Title: Gallus gallus SEC63 homolog, protein translocation regulator (SEC63) [E1C0C3]

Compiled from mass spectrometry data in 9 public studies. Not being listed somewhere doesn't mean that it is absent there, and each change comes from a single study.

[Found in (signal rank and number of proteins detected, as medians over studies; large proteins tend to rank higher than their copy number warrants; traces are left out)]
- bursa of Fabricius (Gallus gallus with Reticuloendotheliosis virus)  no. 610 of 5600 (1 study)
- DT40 cells  no. 1200 of 5100 (2 studies, 1100 to 1200)
- chondrogenic micromass culture  no. 1300 of 5900 (1 study)
- liver  no. 1700 of 5300 (1 study)
- midbrain  no. 1900 of 5800 (1 study)
- embryonic fibroblasts  no. 1600 of 2300 (1 study)
- brain  no. 2800 of 6300 (1 study)

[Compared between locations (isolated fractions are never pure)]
- migrasomes (collagen) vs cell body — Gallus gallus embryo cells — 4.4-fold higher (n=3)